== Sus scrofa MKI67 (Marker of proliferation Ki-67) ==

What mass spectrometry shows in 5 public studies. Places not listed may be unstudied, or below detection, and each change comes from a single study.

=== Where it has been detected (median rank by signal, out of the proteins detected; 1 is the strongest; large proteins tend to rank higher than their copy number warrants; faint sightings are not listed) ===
• peripheral blood mononuclear cells; no. 520 of 2800 (1 study)
• granulosa cells; no. 1100 of 4300 (1 study)
• anterior pituitary cells; no. 2600 of 6400 (1 study)
• pancreatic ductal organoids; no. 3300 of 8300 (1 study)
• cecum; no. 2400 of 3500 (1 study)